Title: Negative-mode metabolites of colonic mucosa from unstressed germ-free mice

Colonic mucosal scrapings were taken from adult male C57BL/6J mice raised in gnotobiotic isolators without any microbes and never stressed. They were analysed by reversed-phase LC-MS in negative ion mode. Without gut bacteria, bile acids are not deconjugated or converted to secondary forms, and dietary fibres and plant compounds reach the colon unfermented.

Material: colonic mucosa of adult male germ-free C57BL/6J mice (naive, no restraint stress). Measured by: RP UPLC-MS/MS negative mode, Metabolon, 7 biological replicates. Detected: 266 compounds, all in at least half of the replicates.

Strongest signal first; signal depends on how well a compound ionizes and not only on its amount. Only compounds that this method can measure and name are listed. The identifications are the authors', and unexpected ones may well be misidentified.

1. Oleic acid or Vaccenic acid
2. Linoleic acid
3. Palmitic acid
4. Stearic acid
5. Arachidonic acid
6. FA 20:3
7. Palmitoleic acid
8. MG 18:1
9. MG 18:2
10. DHA
11. LPS 18:0 (tentative)
12. FA 18:3
13. Myristic acid
14. FA 22:4
15. Malic acid
16. Taurine
17. MG 16:0
18. FA 20:2
19. FA 22:5
20. FA 20:1
21. MG 20:4
22. MG 16:1 (tentative)
23. Tauromuricholic acid
24. Hypoxanthine
25. Citric acid
26. Taurocholic acid
27. Sulfate (tentative)
28. MG 20:3
29. LPG 16:0 (tentative)
30. EPA
31. FA 17:0
32. Inosine
33. Histidine
34. LPE 18:0 (tentative)
35. FA 17:1
36. Pentadecanoic acid
37. Valine
38. Raffinose
39. LPI 18:0
40. LPC 16:0 (tentative)
41. Linoleoyl ethanolamide
42. FA 20:0
43. FA 22:3 (tentative)
44. FA 19:1
45. 1-Kestose
46. FA 12:0
47. Pyroglutamic acid
48. FA 22:1
49. FA 14:1
50. LPI 16:0
51. Dehydroascorbic acid
52. LPS 18:1
53. MG 18:3
54. FA 16:2
55. Behenic acid (tentative)
56. MG 14:0
57. Uric acid
58. Daidzein sulfate
59. Stachyose
60. Uridine
61. Nonadecanoic acid
62. FA 24:6
63. 13-HODE or 9-HODE
64. 2-Hydroxypalmitic acid
65. Phosphoethanolamine
66. LPG 18:2 (tentative)
67. LPG 18:0
68. MG 20:3 (tentative)
69. Sedoheptulose 7-phosphate
70. Aconitic acid
71. Digalactosylglycerol (tentative)
72. Ferulic acid 4-sulfate
73. Genistein sulfate (tentative)
74. FA 22:2
75. FA 10:0
76. Soyasaponin I
77. MG 22:6
78. LPI 20:4 (tentative)
79. Glycerol
80. Guanosine
81. LPG 18:1 (tentative)
82. 2-Hydroxynervonic acid (tentative)
83. 2-Hydroxystearic acid
84. Palmitoyl ethanolamide
85. Oxalic acid
86. LPI 18:1
87. 1,1-Kestotetraose
88. Nervonic acid (tentative)
89. N-Acetylthreonine
90. 2-Hydroxybehenic acid
91. MG 17:1 (tentative)
92. LPS 16:0 (tentative)
93. FA 12:1
94. Taurochenodeoxycholic acid
95. N6-Succinyladenosine
96. Soyasaponin II
97. Daidzein
98. 2-Hydroxyarachidic acid (tentative)
99. MG 20:5 (tentative)
100. 1,5-Anhydroglucitol
101. FA 15:0
102. N-Acetylmethionine
103. Genistein
104. Pyrraline
105. Tauroursodeoxycholic acid
106. Octadecenedioic acid
107. 5-Hydroxytryptophol
108. FA 14:2 (tentative)
109. Azelaic acid
110. 12,13-DiHOME
111. 1-Carboxyethylvaline
112. Hexose diphosphate
113. LPI 18:2 (tentative)
114. LPC 16:1 (tentative)
115. Stearidonic acid
116. LPA 16:0
117. FA 19:0
118. MG 15:0
119. FA 8:0
120. Tartronic acid
121. LPA 18:0
122. 4-Pyridoxic acid
123. 2-Hydroxysebacic acid
124. Undecanoic acid
125. Glycitein sulfate
126. FAD
127. 3-Hydroxyoleic acid (tentative)
128. 1-Carboxyethylleucine
129. Pseudouridine
130. MG 22:6 (tentative)
131. Soyasaponin III
132. LPA 18:2 (tentative)
133. 16-Hydroxypalmitic acid
134. Genistein glucuronide (tentative)
135. 18-Methylnonadecanoic acid; detected in 5 of 7
136. N-Acetyltaurine
137. Ethyl glucuronide
138. UMP
139. 1-Carboxyethylphenylalanine
140. N-Linoleoylglycine
141. S-Adenosylhomocysteine
142. Benzoic acid
143. LPS 18:2 (tentative); detected in 6 of 7
144. 4-Methyl-2-oxopentanoic acid
145. N-Palmitoylglycine
146. N-Oleoylserine
147. Taurochenodeoxycholic acid sulfate
148. Daidzein 7-O-glucuronide
149. beta-Muricholic acid
150. CoA-glutathione (tentative)
151. N-Arachidonoyltaurine; detected in 6 of 7
152. N-delta-Acetylornithine
153. 9,10-DiHOME
154. Thymine
155. Prostaglandin E2
156. N-Linoleoyltaurine (tentative)
157. AMP
158. Suberic acid
159. Phosphopantetheine
160. 3-Methyl-2-oxopentanoic acid; detected in 6 of 7
161. Vanilloylglycine
162. 1-Carboxyethylisoleucine
163. Phenol sulfate
164. FMN
165. FA 6:0
166. 12-HHTrE
167. S-Methylglutathione
168. 3-Hydroxydecanoic acid
169. MG 17:0
170. Vanillin sulfate
171. UDP-glucuronic acid
172. NAD+
173. 4-Hydroxycinnamic acid sulfate
174. Thymidine
175. N-Stearoyltaurine
176. Hexadecanedioic acid
177. N-Acetylpyrraline
178. Xanthosine
179. 2'-Deoxyinosine
180. N-Oleoyltaurine; detected in 6 of 7
181. 5,6-Dihydrouridine
182. S-(1,2-Dicarboxyethyl)glutathione; detected in 6 of 7
183. Tyrosylglycine
184. Prostaglandin F2alpha
185. Cholic acid
186. Chlorogenic acid; detected in 6 of 7
187. FA 16:1;DC (tentative)
188. 2'-Deoxyuridine
189. Glycitein glucuronide (tentative)
190. 1-Carboxyethyltyrosine
191. Isoleucylglycine
192. FA 7:0
193. 3-Hydroxyoctanoic acid
194. N-Formylmethionine
195. N-Palmitoyltaurine; detected in 6 of 7
196. N-Acetylphenylalanine
197. 3-Phosphoglyceric acid
198. 6-Keto-prostaglandin F1alpha
199. Ferulic acid
200. Ferulylglycine
201. 8-Hydroxyoctanoic acid
202. Valylglycine; detected in 5 of 7
203. 4-Hydroxyphenylpyruvic acid
204. Adenylosuccinic acid
205. 3-Hydroxypyridine sulfate
206. 5,6-Dihydrouracil
207. N-Acetylleucine
208. Ethyl alpha-glucopyranoside
209. Isovalerylglycine
210. Carnosine
211. 7alpha-Hydroxy-3-oxo-4-cholestenoic acid
212. FA 12:1;DC (tentative)
213. N-Acetylvaline
214. Methyl 4-hydroxybenzoate sulfate; detected in 6 of 7
215. Taurocyamine; detected in 6 of 7
216. Hexanoylglycine
217. 3-Hydroxysebacic acid
218. N6-Carbamoylthreonyladenosine
219. 3-(4-Hydroxyphenyl)lactic acid
220. beta-Citrylglutamic acid
221. Deoxycholic acid; detected in 6 of 7
222. Taurocholenate sulfate (tentative)
223. FA 12:2 (tentative); detected in 6 of 7
224. Deoxyguanosine
225. C-Glycosyltryptophan
226. Dephospho-CoA; detected in 5 of 7
227. 3-Hydroxyhexanoic acid
228. Ethyl beta-glucopyranoside; detected in 6 of 7
229. N-Formylphenylalanine
230. Butyric acid or Isobutyric acid; detected in 4 of 7
231. Threonylphenylalanine
232. FA 10:1; detected in 4 of 7
233. 2,6-Dihydroxybenzoic acid
234. N-Acetyltyrosine
235. Isobutyrylglycine; detected in 5 of 7
236. Folic acid
237. N-Acetylisoleucine; detected in 6 of 7
238. 5-Methyluridine
239. Phenylacetylglycine
240. Octadecadienedioic acid (tentative)
241. Kynurenic acid
242. Hippuric acid
243. 4-Hydroxyhippuric acid
244. N-Acetyltryptophan; detected in 6 of 7
245. 2-Hydroxydecanoic acid
246. 2'-O-Methyluridine
247. Biopterin
248. O-Sulfotyrosine
249. 2-Methylcitric acid or Homocitric acid
250. 5-Methyltetrahydrofolic acid; detected in 5 of 7
251. GpU
252. 1,2,3-Benzenetriol sulfate; detected in 6 of 7
253. 25-Hydroxycholesterol sulfate; detected in 4 of 7
254. Maltol sulfate
255. 3'-AMP; detected in 5 of 7
256. Uridine 2',3'-cyclic phosphate; detected in 6 of 7
257. 3-Hydroxy-2-methylpyridine sulfate; detected in 6 of 7
258. 4-Hydroxyphenylacetic acid sulfate; detected in 5 of 7
259. 3-Indoleglyoxylic acid
260. 2-Oxindole-3-acetic acid; detected in 6 of 7
261. 4-Acetylcatechol sulfate; detected in 5 of 7
262. Pterin; detected in 5 of 7
263. UDP; detected in 4 of 7
264. 4-Hydroxynonenal-glutathione; detected in 4 of 7
265. Pyridoxal 5'-phosphate; detected in 5 of 7
266. UpU; detected in 4 of 7

Taurine-conjugated bile acids such as tauromuricholic and taurocholic acid rank high, and dietary oligosaccharides (raffinose, stachyose, 1-kestose) and soyasaponins from the soy-containing chow are present, consistent with no bacterial fermentation. Deoxycholic acid ranks low, and the bacterial isoflavone product equol and the lignan product enterolactone were not detected.